**Rab11a – Ras-related protein Rab-11A, Rattus norvegicus [P62494]**

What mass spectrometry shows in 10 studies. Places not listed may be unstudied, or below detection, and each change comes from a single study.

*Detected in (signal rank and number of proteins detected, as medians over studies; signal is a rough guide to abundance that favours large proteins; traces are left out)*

* NR8383 cells [#180 of 6000 (1 study)]
* left atrium [#400 of 5600 (1 study)]
* right atrium [#450 of 5700 (1 study)]
* left ventricle [#490 of 5400 (1 study)]
* right ventricle [#530 of 5300 (1 study)]
* skin [#330 of 780 (1 study)]
* periodontal ligament [#410 of 600 (1 study)]
* primary hepatocytes [#800 of 2200 (1 study)]
* liver [#2600 of 5300 (2 studies, 1200 to 4000)]
* cultured neuronal cells [#2900 of 6300 (1 study)]
* bone marrow mesenchymal stromal cells [#4600 of 7300 (1 study)]

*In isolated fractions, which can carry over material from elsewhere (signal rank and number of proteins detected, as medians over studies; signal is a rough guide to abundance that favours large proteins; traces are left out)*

* L6 myoblasts, membranes [#200 of 6200 (1 study)]